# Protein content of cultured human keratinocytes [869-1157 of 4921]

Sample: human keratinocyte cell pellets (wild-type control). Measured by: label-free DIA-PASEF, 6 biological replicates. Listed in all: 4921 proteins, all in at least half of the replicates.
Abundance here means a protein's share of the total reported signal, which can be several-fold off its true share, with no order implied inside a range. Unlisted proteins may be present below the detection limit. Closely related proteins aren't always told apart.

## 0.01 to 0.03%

| Gene | Protein id | Description |
| --- | --- | --- |
| ABCF2 | Q9UG63 | ATP-binding cassette sub-family F member 2 |
| ACACA | Q13085 | Acetyl-CoA carboxylase 1 |
| ACOT13 | Q9NPJ3 | Acyl-coenzyme A thioesterase 13 |
| ACP1 | P24666 | Low molecular weight phosphotyrosine protein phosphatase |
| ACTR10 | Q9NZ32 | Actin-related protein 10 |
| ACTR1B | P42025 | Beta-centractin |
| AFG3L2 | Q9Y4W6 | Mitochondrial inner membrane m-AAA protease component AFG3L2 |
| AIMP1 | Q12904 | Aminoacyl tRNA synthase complex-interacting multifunctional protein 1 |
| AK3 | Q9UIJ7 | GTP:AMP phosphotransferase AK3, mitochondrial |
| AK4 | P27144 | Adenylate kinase 4, mitochondrial |
| AKR1A1 | P14550 | Aldo-keto reductase family 1 member A1 |
| ALDH1A3 | P47895 | Retinaldehyde dehydrogenase 3 |
| ALDH2 | P05091 | Aldehyde dehydrogenase, mitochondrial |
| ALG2 | Q9H553 | Alpha-1,3/1,6-mannosyltransferase ALG2 |
| APEX1 | P27695 | DNA repair nuclease/redox regulator APEX1 |
| ARF5 | P84085 | ADP-ribosylation factor 5 |
| ARPC1B | O15143 | Actin-related protein 2/3 complex subunit 1B |
| ASNS | P08243 | Asparagine synthetase [glutamine-hydrolyzing] |
| ASPH | Q12797 | Aspartyl/asparaginyl beta-hydroxylase |
| ATP6V1G1 | O75348 | V-type proton ATPase subunit G 1 |
| BID | P55957 | BH3-interacting domain death agonist |
| BLVRB | P30043 | Flavin reductase (NADPH) |
| BOLA2 | Q9H3K6 | BolA-like protein 2 |
| CALU | O43852 | Calumenin |
| CAND1 | Q86VP6 | Cullin-associated NEDD8-dissociated protein 1 |
| CAST | P20810 | Calpastatin |
| CCDC47 | Q96A33 | PAT complex subunit CCDC47 |
| CD63 | P08962 | CD63 antigen |
| CD9 | P21926 | CD9 antigen |
| CES2 | O00748 | Cocaine esterase |
| CHCHD3 | Q9NX63 | MICOS complex subunit MIC19 |
| CHMP1B | Q7LBR1 | Charged multivesicular body protein 1b |
| CHMP4B | Q9H444 | Charged multivesicular body protein 4b |
| CHP1 | Q99653 | Calcineurin B homologous protein 1 |
| CKAP5 | Q14008 | Cytoskeleton-associated protein 5 |
| CLIC3 | O95833 | Chloride intracellular channel protein 3 |
| CLNS1A | P54105 | Methylosome subunit pICln |
| CLTB | P09497 | Clathrin light chain B |
| COLGALT1 | Q8NBJ5 | Procollagen galactosyltransferase 1 |
| COMT | P21964 | Catechol O-methyltransferase |
| CPA4 | Q9UI42 | Carboxypeptidase A4 |
| CPNE1 | Q99829 | Copine-1 |
| CSE1L | P55060 | Exportin-2 |
| CSNK2A1 | P68400 | Casein kinase II subunit alpha |
| CSTA | P01040 | Cystatin-A |
| CTH | P32929 | Cystathionine gamma-lyase |
| CTSC | P53634 | Dipeptidyl peptidase 1 |
| CTSZ | Q9UBR2 | Cathepsin Z |
| CYB5B | O43169 | Cytochrome b5 type B |
| CYC1 | P08574 | Cytochrome c1, heme protein, mitochondrial |
| DAP3 | P51398 | Small ribosomal subunit protein mS29 |
| DARS1 | P14868 | Aspartate--tRNA ligase, cytoplasmic |
| DCTN1 | Q14203 | Dynactin subunit 1 |
| DDT | P30046 | D-dopachrome decarboxylase |
| DFFA | O00273 | DNA fragmentation factor subunit alpha |
| DIAPH1 | O60610 | Protein diaphanous homolog 1 |
| DLAT | P10515 | Dihydrolipoyllysine-residue acetyltransferase component of pyruvate dehydrogenase complex, mitochondrial |
| DNAJA1 | P31689 | DnaJ homolog subfamily A member 1 |
| DNM2 | P50570 | Dynamin-2 |
| DPM1 | O60762 | Dolichol-phosphate mannosyltransferase subunit 1 |
| DPYSL2 | Q16555 | Dihydropyrimidinase-related protein 2 |
| DSG2 | Q14126 | Desmoglein-2 |
| DTX3L | Q8TDB6 | E3 ubiquitin-protein ligase DTX3L |
| DTYMK | P23919 | Thymidylate kinase |
| EFTUD2 | Q15029 | 116 kDa U5 small nuclear ribonucleoprotein component |
| EGFR | P00533 | Epidermal growth factor receptor |
| EHD4 | Q9H223 | EH domain-containing protein 4 |
| EIF1AY/EIF1AX | O14602 | Eukaryotic translation initiation factor 1A, Y-chromosomal |
| EIF2AK2 | P19525 | Interferon-induced, double-stranded RNA-activated protein kinase |
| EIF2S2 | P20042 | Eukaryotic translation initiation factor 2 subunit 2 |
| EIF3G | O75821 | Eukaryotic translation initiation factor 3 subunit G |
| EIF3J | O75822 | Eukaryotic translation initiation factor 3 subunit J |
| EIF3K | Q9UBQ5 | Eukaryotic translation initiation factor 3 subunit K |
| EIF3M | Q7L2H7 | Eukaryotic translation initiation factor 3 subunit M |
| EIF4E | P06730 | Eukaryotic translation initiation factor 4E |
| EIF4H | Q15056 | Eukaryotic translation initiation factor 4H |
| ELOVL1 | Q9BW60 | Very long chain fatty acid elongase 1 |
| EMC1 | Q8N766 | ER membrane protein complex subunit 1 |
| EPS8L2 | Q9H6S3 | Epidermal growth factor receptor kinase substrate 8-like protein 2 |
| ERLIN2 | O94905 | Erlin-2 |
| FADS2 | O95864 | Acyl-CoA 6-desaturase |
| FAF2 | Q96CS3 | FAS-associated factor 2 |
| FAHD2A | Q96GK7 | Oxaloacetate tautomerase FAHD2A, mitochondrial |
| FAM3C | Q92520 | Protein FAM3C |
| FKBP8 | Q14318 | Peptidyl-prolyl cis-trans isomerase FKBP8 |
| FTSJ3 | Q8IY81 | pre-rRNA 2'-O-ribose RNA methyltransferase FTSJ3 |
| G3BP2 | Q9UN86 | Ras GTPase-activating protein-binding protein 2 |
| GALNT2 | Q10471 | Polypeptide N-acetylgalactosaminyltransferase 2 |
| GAPVD1 | Q14C86 | GTPase-activating protein and VPS9 domain-containing protein 1 |
| GBE1 | Q04446 | 1,4-alpha-glucan-branching enzyme |
| GCLM | P48507 | Glutamate--cysteine ligase regulatory subunit |
| GET3 | O43681 | ATPase GET3 |
| GFM1 | Q96RP9 | Elongation factor G, mitochondrial |
| GFPT1 | Q06210 | Glutamine--fructose-6-phosphate aminotransferase [isomerizing] 1 |
| GFUS | Q13630 | GDP-L-fucose synthase |
| GMPPA | Q96IJ6 | Mannose-1-phosphate guanylyltransferase regulatory subunit alpha |
| GMPS | P49915 | GMP synthase [glutamine-hydrolyzing] |
| GRHPR | Q9UBQ7 | Glyoxylate reductase/hydroxypyruvate reductase |
| GSS | P48637 | Glutathione synthetase |
| GUK1 | Q16774 | Guanylate kinase |
| GYG1 | P46976 | Glycogenin-1 |
| HDAC1 | Q13547 | Histone deacetylase 1 |
| HEBP2 | Q9Y5Z4 | Heme-binding protein 2 |
| HP1BP3 | Q5SSJ5 | Heterochromatin protein 1-binding protein 3 |
| IDE | P14735 | Insulin-degrading enzyme |
| IGFBP7 | Q16270 | Insulin-like growth factor-binding protein 7 |
| IKBIP | Q70UQ0 | Inhibitor of nuclear factor kappa-B kinase-interacting protein |
| IRF6 | O14896 | Interferon regulatory factor 6 |
| IVL | P07476 | Involucrin |
| KARS1 | Q15046 | Lysine--tRNA ligase |
| KLC1 | Q07866 | Kinesin light chain 1 |
| KRT3 | P12035 | Keratin, type II cytoskeletal 3 |
| KTN1 | Q86UP2 | Kinectin |
| LAMTOR1 | Q6IAA8 | Ragulator complex protein LAMTOR1 |
| LDLR | P01130 | Low-density lipoprotein receptor |
| LGALS3BP | Q08380 | Galectin-3-binding protein |
| LIPA | P38571 | Lysosomal acid lipase/cholesteryl ester hydrolase |
| LMNB1 | P20700 | Lamin-B1 |
| LRPAP1 | P30533 | Alpha-2-macroglobulin receptor-associated protein |
| MAGOHB | Q96A72 | Protein mago nashi homolog 2 |
| MANF | P55145 | Mesencephalic astrocyte-derived neurotrophic factor |
| MAOA | P21397 | Amine oxidase [flavin-containing] A |
| MAPRE1 | Q15691 | Microtubule-associated protein RP/EB family member 1 |
| MAT2B | Q9NZL9 | Methionine adenosyltransferase 2 subunit beta |
| MATR3 | P43243 | Matrin-3 |
| MCTS1 | Q9ULC4 | Malignant T-cell-amplified sequence 1 |
| MEAK7 | Q6P9B6 | MTOR-associated protein MEAK7 |
| MEMO1 | Q9Y316 | Protein MEMO1 |
| MLEC | Q14165 | Malectin |
| MPST | P25325 | 3-mercaptopyruvate sulfurtransferase |
| MRPL17 | Q9NRX2 | Large ribosomal subunit protein bL17m |
| MRPL19 | P49406 | Large ribosomal subunit protein bL19m |
| MTAP | Q13126 | S-methyl-5'-thioadenosine phosphorylase |
| MTHFD2 | P13995 | Bifunctional methylenetetrahydrofolate dehydrogenase/cyclohydrolase, mitochondrial |
| MVK | Q03426 | Mevalonate kinase |
| MYO18A | Q92614 | Unconventional myosin-XVIIIa |
| NAA15 | Q9BXJ9 | N-alpha-acetyltransferase 15, NatA auxiliary subunit |
| NAPA | P54920 | Alpha-soluble NSF attachment protein |
| NCEH1 | Q6PIU2 | Neutral cholesterol ester hydrolase 1 |
| NCKAP1 | Q9Y2A7 | Nck-associated protein 1 |
| NCSTN | Q92542 | Nicastrin |
| NDUFA8 | P51970 | NADH dehydrogenase [ubiquinone] 1 alpha subcomplex subunit 8 |
| NDUFA9 | Q16795 | NADH dehydrogenase [ubiquinone] 1 alpha subcomplex subunit 9, mitochondrial |
| NDUFAF2 | Q8N183 | NADH dehydrogenase [ubiquinone] 1 alpha subcomplex assembly factor 2 |
| NDUFB10 | O96000 | NADH dehydrogenase [ubiquinone] 1 beta subcomplex subunit 10 |
| NDUFS1 | P28331 | NADH-ubiquinone oxidoreductase 75 kDa subunit, mitochondrial |
| NDUFS3 | O75489 | NADH dehydrogenase [ubiquinone] iron-sulfur protein 3, mitochondrial |
| NIPSNAP1 | Q9BPW8 | Protein NipSnap homolog 1 |
| NIT2 | Q9NQR4 | Omega-amidase NIT2 |
| NMT1 | P30419 | Glycylpeptide N-tetradecanoyltransferase 1 |
| NOMO1 | Q15155 | BOS complex subunit NOMO1 |
| NPEPPS | P55786 | Puromycin-sensitive aminopeptidase |
| NPM3 | O75607 | Nucleoplasmin-3 |
| NSFL1C | Q9UNZ2 | NSFL1 cofactor p47 |
| NUCB1 | Q02818 | Nucleobindin-1 |
| NUP93 | Q8N1F7 | Nuclear pore complex protein Nup93 |
| OCIAD1 | Q9NX40 | OCIA domain-containing protein 1 |
| OPA1 | O60313 | Dynamin-like GTPase OPA1, mitochondrial |
| OSBP | P22059 | Oxysterol-binding protein 1 |
| PAFAH1B3 | Q15102 | Platelet-activating factor acetylhydrolase IB subunit alpha1 |
| PCK2 | Q16822 | Phosphoenolpyruvate carboxykinase [GTP], mitochondrial |
| PCMT1 | P22061 | Protein-L-isoaspartate(D-aspartate) O-methyltransferase |
| PCYOX1 | Q9UHG3 | Prenylcysteine oxidase 1 |
| PCYT1A | P49585 | Choline-phosphate cytidylyltransferase A |
| PCYT2 | Q99447 | Ethanolamine-phosphate cytidylyltransferase |
| PDCD10 | Q9BUL8 | Programmed cell death protein 10 |
| PDIA5 | Q14554 | Protein disulfide-isomerase A5 |
| PDLIM5 | Q96HC4 | PDZ and LIM domain protein 5 |
| PFKP | Q01813 | ATP-dependent 6-phosphofructokinase, platelet type |
| PFN2 | P35080 | Profilin-2 |
| PGAM5 | Q96HS1 | Serine/threonine-protein phosphatase PGAM5, mitochondrial |
| PGM1 | P36871 | Phosphoglucomutase-1 |
| PIP4K2C | Q8TBX8 | Phosphatidylinositol 5-phosphate 4-kinase type-2 gamma |
| PLCD1 | P51178 | 1-phosphatidylinositol 4,5-bisphosphate phosphodiesterase delta-1 |
| PLD3 | Q8IV08 | 5'-3' exonuclease PLD3 |
| PMPCB | O75439 | Mitochondrial-processing peptidase subunit beta |
| POFUT1 | Q9H488 | GDP-fucose protein O-fucosyltransferase 1 |
| POLR1C | O15160 | DNA-directed RNA polymerases I and III subunit RPAC1 |
| PON2 | Q15165 | Serum paraoxonase/arylesterase 2 |
| POR | P16435 | NADPH--cytochrome P450 reductase |
| PPA2 | Q9H2U2 | Inorganic pyrophosphatase 2, mitochondrial |
| PPM1G | O15355 | Protein phosphatase 1G |
| PPP2R2A | P63151 | Serine/threonine-protein phosphatase 2A 55 kDa regulatory subunit B alpha isoform |
| PPP4C | P60510 | Serine/threonine-protein phosphatase 4 catalytic subunit |
| PPP4R1 | Q8TF05 | Serine/threonine-protein phosphatase 4 regulatory subunit 1 |
| PRKAR1A | P10644 | cAMP-dependent protein kinase type I-alpha regulatory subunit |
| PRKDC | P78527 | DNA-dependent protein kinase catalytic subunit |
| PRMT5 | O14744 | Protein arginine N-methyltransferase 5 |
| PRPF19 | Q9UMS4 | Pre-mRNA-processing factor 19 |
| PRPS2 | P11908 | Ribose-phosphate pyrophosphokinase 2 |
| PSMB5 | P28074 | Proteasome subunit beta type-5 |
| PSMD13 | Q9UNM6 | 26S proteasome non-ATPase regulatory subunit 13 |
| PSMD6 | Q15008 | 26S proteasome non-ATPase regulatory subunit 6 |
| PSME2 | Q9UL46 | Proteasome activator complex subunit 2 |
| PTGES3 | Q15185 | Prostaglandin E synthase 3 |
| PTMA | P06454 | Prothymosin alpha |
| PTPN1 | P18031 | Tyrosine-protein phosphatase non-receptor type 1 |
| PTPN11 | Q06124 | Tyrosine-protein phosphatase non-receptor type 11 |
| PTRH2 | Q9Y3E5 | Peptidyl-tRNA hydrolase 2, mitochondrial |
| PUF60 | Q9UHX1 | Poly(U)-binding-splicing factor PUF60 |
| PYCR2 | Q96C36 | Pyrroline-5-carboxylate reductase 2 |
| RAB10 | P61026 | Ras-related protein Rab-10 |
| RAB2A | P61019 | Ras-related protein Rab-2A |
| RAB5A | P20339 | Ras-related protein Rab-5A |
| RAB8A | P61006 | Ras-related protein Rab-8A |
| RABGGTB | P53611 | Geranylgeranyl transferase type-2 subunit beta |
| RALB | P11234 | Ras-related protein Ral-B |
| RALY | Q9UKM9 | RNA-binding protein Raly |
| RANGAP1 | P46060 | Ran GTPase-activating protein 1 |
| RAP1B | P61224 | Ras-related protein Rap-1b |
| RAP2B | P61225 | Ras-related protein Rap-2b |
| RBBP4 | Q09028 | Histone-binding protein RBBP4 |
| RBM39 | Q14498 | RNA-binding protein 39 |
| RCC2 | Q9P258 | Protein RCC2 |
| RDX | P35241 | Radixin |
| REEP5 | Q00765 | Receptor expression-enhancing protein 5 |
| RETSAT | Q6NUM9 | All-trans-retinol 13,14-reductase |
| RIPOR1 | Q6ZS17 | Rho family-interacting cell polarization regulator 1 |
| RO60 | P10155 | RNA-binding protein RO60 |
| RTRAF | Q9Y224 | RNA transcription, translation and transport factor protein |
| S100A4 | P26447 | Protein S100-A4 |
| SAFB | Q15424 | Scaffold attachment factor B1 |
| SARNP | P82979 | SAP domain-containing ribonucleoprotein |
| SCO1 | O75880 | Protein SCO1 homolog, mitochondrial |
| SEC11A | P67812 | Signal peptidase complex catalytic subunit SEC11A |
| SEC23A | Q15436 | Protein transport protein Sec23A |
| SEC23B | Q15437 | Protein transport protein Sec23B |
| SEC24C | P53992 | Protein transport protein Sec24C |
| SEC61G | P60059 | Protein transport protein Sec61 subunit gamma |
| SEPTIN11 | Q9NVA2 | Septin-11 |
| SERPINB8 | P50452 | Serpin B8 |
| SF1 | Q15637 | Splicing factor 1 |
| SF3B3 | Q15393 | Splicing factor 3B subunit 3 |
| SFXN3 | Q9BWM7 | Sideroflexin-3 |
| SLK | Q9H2G2 | STE20-like serine/threonine-protein kinase |
| SNAP23 | O00161 | Synaptosomal-associated protein 23 |
| SNRNP200 | O75643 | U5 small nuclear ribonucleoprotein 200 kDa helicase |
| SNRPA1 | P09661 | U2 small nuclear ribonucleoprotein A' |
| SNRPB | P14678 | Small nuclear ribonucleoprotein-associated proteins B and B' |
| SNRPD3 | P62318 | Small nuclear ribonucleoprotein Sm D3 |
| SNRPGP15/SNRPG | A8MWD9 | Putative small nuclear ribonucleoprotein G-like protein 15 |
| SPAG9 | O60271 | C-Jun-amino-terminal kinase-interacting protein 4 |
| SPNS1 | Q9H2V7 | Protein spinster homolog 1 |
| SPTLC1 | O15269 | Serine palmitoyltransferase 1 |
| SRP54 | P61011 | Signal recognition particle subunit SRP54 |
| SSB | P05455 | Lupus La protein |
| STK24 | Q9Y6E0 | Serine/threonine-protein kinase 24 |
| STT3A | P46977 | Dolichyl-diphosphooligosaccharide--protein glycosyltransferase subunit STT3A |
| STT3B | Q8TCJ2 | Dolichyl-diphosphooligosaccharide--protein glycosyltransferase subunit STT3B |
| SUB1 | P53999 | Activated RNA polymerase II transcriptional coactivator p15 |
| SUCLG1 | P53597 | Succinate--CoA ligase [ADP/GDP-forming] subunit alpha, mitochondrial |
| SUGT1 | Q9Y2Z0 | Protein SGT1 homolog |
| SUMO1 | P63165 | Small ubiquitin-related modifier 1 |
| TBCA | O75347 | Tubulin-specific chaperone A |
| TBCB | Q99426 | Tubulin-folding cofactor B |
| TECR | Q9NZ01 | Very-long-chain enoyl-CoA reductase |
| TIGAR | Q9NQ88 | Fructose-2,6-bisphosphatase TIGAR |
| TMBIM1 | Q969X1 | Protein lifeguard 3 |
| TMCO1 | Q9UM00 | Calcium load-activated calcium channel |
| TMED2 | Q15363 | Transmembrane emp24 domain-containing protein 2 |
| TMEM33 | P57088 | Transmembrane protein 33 |
| TMPO | P42167 | Lamina-associated polypeptide 2, isoforms beta/gamma |
| TNPO1 | Q92973 | Transportin-1 |
| TOLLIP | Q9H0E2 | Toll-interacting protein |
| TOP1 | P11387 | DNA topoisomerase 1 |
| TOR1AIP1 | Q5JTV8 | Torsin-1A-interacting protein 1 |
| TP53I3 | Q53FA7 | Quinone oxidoreductase PIG3 |
| TPBG | Q13641 | Trophoblast glycoprotein |
| TPD52L2 | O43399 | Tumor protein D54 |
| TPP2 | P29144 | Tripeptidyl-peptidase 2 |
| TRAP1 | Q12931 | Heat shock protein 75 kDa, mitochondrial |
| TRAPPC3 | O43617 | Trafficking protein particle complex subunit 3 |
| TRIM25 | Q14258 | E3 ubiquitin/ISG15 ligase TRIM25 |
| TST | Q16762 | Thiosulfate sulfurtransferase |
| TTLL12 | Q14166 | Tubulin--tyrosine ligase-like protein 12 |
| TWF2 | Q6IBS0 | Twinfilin-2 |
| UBE2D3 | P61077 | Ubiquitin-conjugating enzyme E2 D3 |
| UBE2K | P61086 | Ubiquitin-conjugating enzyme E2 K |
| UBE2M | P61081 | NEDD8-conjugating enzyme Ubc12 |
| UFL1 | O94874 | E3 UFM1-protein ligase 1 |
| UQCRC2 | P22695 | Cytochrome b-c1 complex subunit 2, mitochondrial |
| UQCRFS1 | P47985 | Cytochrome b-c1 complex subunit Rieske, mitochondrial |
| VAMP3 | Q15836 | Vesicle-associated membrane protein 3 |
| VAMP8 | Q9BV40 | Vesicle-associated membrane protein 8 |
| VAPB | O95292 | Vesicle-associated membrane protein-associated protein B/C |
| VPS29 | Q9UBQ0 | Vacuolar protein sorting-associated protein 29 |
| VTA1 | Q9NP79 | Vacuolar protein sorting-associated protein VTA1 homolog |
| YBX3 | P16989 | Y-box-binding protein 3 |
| YKT6 | O15498 | Synaptobrevin homolog YKT6 |